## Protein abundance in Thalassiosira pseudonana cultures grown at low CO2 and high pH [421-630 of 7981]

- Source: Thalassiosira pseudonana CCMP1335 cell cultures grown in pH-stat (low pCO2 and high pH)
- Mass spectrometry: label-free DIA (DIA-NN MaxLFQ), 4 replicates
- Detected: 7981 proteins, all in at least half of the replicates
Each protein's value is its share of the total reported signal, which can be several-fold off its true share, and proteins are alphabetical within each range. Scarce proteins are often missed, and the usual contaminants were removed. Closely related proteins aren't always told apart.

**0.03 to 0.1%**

| gene | protein |
| --- | --- |
| ALATS2 | Alanine--tRNA ligase |
| cdc48-2 | Cell division cycle protein 48 |
| CLPP6 | ATP-dependent Clp protease proteolytic subunit |
| COP3 | Beta'-coat protein |
| COP5 | Coatomer subunit delta |
| DLDH2 | Dihydrolipoyl dehydrogenase |
| GAPD2 | Glyceraldehyde-3-phosphate dehydrogenase |
| GDCT | Aminomethyltransferase |
| GDH_2 | Glutamate dehydrogenase |
| GMD1 | GDP-mannose 4,6-dehydratase |
| HSP70_1 | Heat shock protein belonging to the HSP70 family |
| LPD | Dihydrolipoyl dehydrogenase |
| MLK1 | non-specific serine/threonine protein kinase |
| NDK2 | Nucleoside diphosphate kinase |
| NIR_2 | Ferredoxin--nitrite reductase, chloroplastic |
| PbgD | Porphobilinogen deaminase, chloroplastic |
| PGK1 | Phosphoglycerate kinase |
| PPI1 | Peptidyl-prolyl cis-trans isomerase |
| PSA4 | Proteasome subunit alpha type |
| PSA5 | Proteasome subunit alpha type |
| psbV | Photosystem II extrinsic protein V |
| PURA | Adenylosuccinate synthetase |
| PYK2 | Pyruvate kinase |
| rpl24 | Large ribosomal subunit protein uL24c |
| rpoB | DNA-directed RNA polymerase subunit beta |
| rps14 | Small ribosomal subunit protein uS14c |
| RS15B | RS15B, ribosomal protein 15B 40S small ribosomal subunit |
| SPP1 | Stromal processing peptidase |
| THAPSDRAFT_12152 | Nodulation protein E |
| THAPSDRAFT_20266 | RRM domain-containing protein |
| THAPSDRAFT_20965 | Uncharacterized protein |
| THAPSDRAFT_21043 | Uncharacterized protein |
| THAPSDRAFT_21544 | Uncharacterized protein |
| THAPSDRAFT_21600 | Mesencephalic astrocyte-derived neurotrophic factor homolog |
| THAPSDRAFT_22579 | Translocation protein SEC62 |
| THAPSDRAFT_22596 | Gamma carbonic anhydrase |
| THAPSDRAFT_22863 | Peptidase M16C associated domain-containing protein |
| THAPSDRAFT_24247 | Uncharacterized protein |
| THAPSDRAFT_24250 | Urea transporter |
| THAPSDRAFT_24735 | Transmembrane 9 superfamily member |
| THAPSDRAFT_24835 | Enhancer of mRNA-decapping protein 4 C-terminal domain-containing protein |
| THAPSDRAFT_25142 | BRCT domain-containing protein |
| THAPSDRAFT_25295 | Peptidase M11 gametolysin domain-containing protein |
| THAPSDRAFT_26031 | Serine hydroxymethyltransferase |
| THAPSDRAFT_262506 | PBP domain-containing protein |
| THAPSDRAFT_263658 | GUN4-like domain-containing protein |
| THAPSDRAFT_26436 | oligopeptidase A |
| THAPSDRAFT_267922 | Proteasome subunit beta |
| THAPSDRAFT_268458 | Calcium transporting ATPase |
| THAPSDRAFT_268519 | Nuclear segregation protein |
| THAPSDRAFT_268657 | Probable SOLUBLE pyridine nucleotide transhydrogenase |
| THAPSDRAFT_268970 | phosphoglycerate dehydrogenase |
| THAPSDRAFT_269376 | RNA helicase |
| THAPSDRAFT_270346 | Uroporphyrinogen decarboxylase |
| THAPSDRAFT_2705 | Uncharacterized protein |
| THAPSDRAFT_2770 | PsbP C-terminal domain-containing protein |
| THAPSDRAFT_29314 | Cytosol aminopeptidase domain-containing protein |
| THAPSDRAFT_3018 | Phosphoserine transaminase |
| THAPSDRAFT_3022 | UBA domain-containing protein |
| THAPSDRAFT_30691 | Spermine synthase |
| THAPSDRAFT_31862 | PPM-type phosphatase domain-containing protein |
| THAPSDRAFT_33558 | Protein translocase subunit SecA |
| THAPSDRAFT_36788 | inositol-3-phosphate synthase |
| THAPSDRAFT_3883 | Uncharacterized protein |
| THAPSDRAFT_39286 | ABC transporter |
| THAPSDRAFT_39696 | Glutamine--fructose-6-phosphate aminotransferase [isomerizing] |
| THAPSDRAFT_4804 | NADP-dependent oxidoreductase domain-containing protein |
| THAPSDRAFT_547 | Dihydrolipoamide acetyltransferase component of pyruvate dehydrogenase complex |
| THAPSDRAFT_874 | Uncharacterized protein |
| THAPSDRAFT_9511 | Adenylate kinase |
| THAPSDRAFT_bd1658 | Calcineurin-like phosphoesterase domain-containing protein |
| THAPSDRAFT_bd672 | Limiting CO2-inducible protein B/C beta carbonyic anhydrase domain-containing protein |
| THAPS_23621 | Uncharacterized protein |
| THAPS_25387 | Uncharacterized protein |
| THAPS_35274 | RRM domain-containing protein |
| THAPS_6708 | Thiamine pyrimidine synthase |
| THAPS_6781 | very-long-chain (3R)-3-hydroxyacyl-CoA dehydratase |
| THAPS_7037 | NADP-dependent oxidoreductase domain-containing protein |
| TKT1 | transketolase |
| Tpt2 | Triose or hexose phosphate/phosphate translocator |

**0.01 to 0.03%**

| symbol | name |
| --- | --- |
| AAT1_2 | Aspartate aminotransferase |
| ACAS2 | Acetyl-coenzyme A synthetase |
| ADL | Adenylosuccinate lyase |
| APM2 | Clathrin adaptor complex subunit |
| BIP3 | Luminal binding protein |
| CBL1 | plant cystathionine gamma-synthase |
| cdc2 | Cyclin-dependent kinase 2 homolog |
| cdc48 | Cell division cycle protein 48 |
| COP2 | Coatomer subunit beta |
| CYP2 | Cytochrome P450 |
| DGD3 | Dtdp-glucose 4,6-dehydratase |
| GFA_2 | Glutamine--fructose-6-phosphate aminotransferase [isomerizing] |
| gltD | Glutamate synthase |
| hisH | Imidazole glycerol phosphate synthase hisHF |
| ITS1 | isoleucine--tRNA ligase |
| ITS3 | leucine--tRNA ligase |
| Lhcr4 | Fucoxanthin chl a/c light-harvesting protein |
| MAP4 | Methionine aminopeptidase |
| PDHA1 | pyruvate dehydrogenase (acetyl-transferring) |
| PEPC1 | phosphoenolpyruvate carboxylase |
| PGK5 | Phosphoglycerate kinase |
| PSA1 | Proteasome subunit alpha type |
| rpl12 | Large ribosomal subunit protein bL12c |
| rpl20 | Large ribosomal subunit protein bL20c |
| RPN3 | 26S proteasome regulatory subunit 3 |
| RPN5 | 26S proteasome regulatory subunit rpn5 |
| RPN8 | 26S proteasome regulatory subunit 8 |
| RPT5 | 26S proteasome ATPase regulatory subunit |
| SEC61-1 | Protein translocase complex subunit |
| SIT2 | Silicon transporter |
| THAPSDRAFT_105 | Eukaryotic translation initiation factor 2 alpha subunit |
| THAPSDRAFT_10647 | Uncharacterized protein |
| THAPSDRAFT_13254 | RNA helicase |
| THAPSDRAFT_17002 | AAA+ ATPase domain-containing protein |
| THAPSDRAFT_20580 | Phosphoribosylformylglycinamidine cyclo-ligase |
| THAPSDRAFT_20607 | Chorismate synthase |
| THAPSDRAFT_20810 | Uncharacterized protein |
| THAPSDRAFT_20933 | Uncharacterized protein |
| THAPSDRAFT_21149 | EF-hand domain-containing protein |
| THAPSDRAFT_21263 | SET domain-containing protein |
| THAPSDRAFT_21371 | Spermidine synthase |
| THAPSDRAFT_21498 | RNA helicase |
| THAPSDRAFT_2160 | CS domain-containing protein |
| THAPSDRAFT_21813 | Branched-chain-amino-acid transaminase |
| THAPSDRAFT_21858 | ABC transporter |
| THAPSDRAFT_21888 | Uncharacterized protein |
| THAPSDRAFT_22016 | ABC transporter |
| THAPSDRAFT_22118 | Casein kinase I |
| THAPSDRAFT_22240 | Eukaryotic peptide chain release factor subunit 1 |
| THAPSDRAFT_22319 | Uncharacterized protein |
| THAPSDRAFT_22521 | Uncharacterized protein |
| THAPSDRAFT_22635 | SAR DNA-binding protein |
| THAPSDRAFT_22744 | START domain-containing protein |
| THAPSDRAFT_22770 | Probable threonine--tRNA ligase, cytoplasmic |
| THAPSDRAFT_23216 | Uncharacterized protein |
| THAPSDRAFT_23291 | Amine oxidase |
| THAPSDRAFT_23655 | Mitochondrial glyco protein |
| THAPSDRAFT_24034 | Uncharacterized protein |
| THAPSDRAFT_24480 | GST C-terminal domain-containing protein |
| THAPSDRAFT_24572 | Plant heme peroxidase family profile domain-containing protein |
| THAPSDRAFT_24669 | Uncharacterized protein |
| THAPSDRAFT_24776 | Uncharacterized protein |
| THAPSDRAFT_25124 | RRM domain-containing protein |
| THAPSDRAFT_25698 | Interferon-related developmental regulator N-terminal domain-containing protein |
| THAPSDRAFT_25744 | Uncharacterized protein |
| THAPSDRAFT_25933 | Triose or hexose phosphate/phosphate translocator |
| THAPSDRAFT_26136 | Rab GDP dissociation inhibitor |
| THAPSDRAFT_262091 | Eukaryotic translation initiation factor 3, subunit 10 |
| THAPSDRAFT_26224 | Prohibitin |
| THAPSDRAFT_262674 | Uncharacterized protein |
| THAPSDRAFT_263436 | Fe2OG dioxygenase domain-containing protein |
| THAPSDRAFT_26366 | Oxoglutarate/malate translocator |
| THAPSDRAFT_263742 | Synaptobrevin |
| THAPSDRAFT_264865 | Cold-shock DNA-binding domain-containing protein |
| THAPSDRAFT_268301 | p-aminobenzoic acid synthase |
| THAPSDRAFT_268688 | Inosine-5'-monophosphate dehydrogenase |
| THAPSDRAFT_268929 | Nicotinate phosphoribosyltransferase |
| THAPSDRAFT_269399 | serine--tRNA ligase |
| THAPSDRAFT_270281 | protochlorophyllide reductase |
| THAPSDRAFT_270321 | 3-oxoacyl-[acyl-carrier-protein] reductase |
| THAPSDRAFT_270336 | Cytochrome P450 |
| THAPSDRAFT_27083 | Eukaryotic translation initiation factor 3 subunit E |
| THAPSDRAFT_27557 | ABC transporter |
| THAPSDRAFT_2779 | Arginine biosynthesis bifunctional protein ArgJ, mitochondrial |
| THAPSDRAFT_28544 | 4-hydroxy-tetrahydrodipicolinate reductase |
| THAPSDRAFT_31705 | Mpv17-like protein |
| THAPSDRAFT_32223 | At-like rab-type small G protein |
| THAPSDRAFT_3323 | Uncharacterized protein |
| THAPSDRAFT_34219 | PDZ domain-containing protein |
| THAPSDRAFT_3582 | Rab-like rab-type small G protein |
| THAPSDRAFT_36107 | Uncharacterized protein |
| THAPSDRAFT_36576 | Tr-type G domain-containing protein |
| THAPSDRAFT_36971 | dihydrolipoyllysine-residue succinyltransferase |
| THAPSDRAFT_37047 | RanGAP, ran-binding protein 1-like protein |
| THAPSDRAFT_37410 | T-complex protein 1 subunit alpha |
| THAPSDRAFT_39255 | glycine--tRNA ligase |
| THAPSDRAFT_40223 | GMP synthase [glutamine-hydrolyzing] |
| THAPSDRAFT_41122 | Eukaryotic translation initiation factor 3 subunit H |
| THAPSDRAFT_41178 | ATP phosphoribosyltransferase |
| THAPSDRAFT_42515 | RNA helicase |
| THAPSDRAFT_4783 | CENP-V/GFA domain-containing protein |
| THAPSDRAFT_4819 | Uncharacterized protein |
| THAPSDRAFT_5394 | Uncharacterized protein |
| THAPSDRAFT_5851 | Galactose oxidase |
| THAPSDRAFT_711 | Sodium dependent bile acid symporter |
| THAPSDRAFT_7607 | Arsenite methyltransferase |
| THAPSDRAFT_7906 | PsbP C-terminal domain-containing protein |
| THAPSDRAFT_8028 | Uncharacterized protein |
| THAPSDRAFT_8063 | NAD(P)-binding protein |
| THAPSDRAFT_8524 | NAD(P) transhydrogenase, mitochondrial |
| THAPSDRAFT_887 | Bromo domain-containing protein |
| THAPSDRAFT_9323 | Uncharacterized protein |
| THAPSDRAFT_bd1487 | Pyrroline-5-carboxylate reductase |
| THAPSDRAFT_bd1820 | FAS1 domain-containing protein |
| THAPSDRAFT_bd208 | Uncharacterized protein |
| THAPSDRAFT_bd2107 | GPN-loop GTPase |
| THAPSDRAFT_bd856 | Uncharacterized protein |
| THAPS_16746 | Mitochondrial carrier protein |
| THAPS_23414 | Uncharacterized protein |
| THAPS_23452 | EF-hand domain-containing protein |
| THAPS_23599 | Holocytochrome c-type synthase |
| THAPS_269935 | HisD, histidinol dehydrogenase |
| THAPS_270312 | 1-deoxy-D-xylulose-5-phosphate synthase |
| THAPS_29049 | Translation initiation factor IF-2, chloroplastic |
| THAPS_35499 | Smc1 |
| THAPS_35639 | AB hydrolase-1 domain-containing protein |
| THAPS_595 | Eukaryotic translation initiation factor 4C |
| THAPS_6979 | DJ-1/PfpI domain-containing protein |
| UroD2 | Uroporphyrinogen decarboxylase |
| VTS1 | Valine--tRNA ligase, mitochondrial |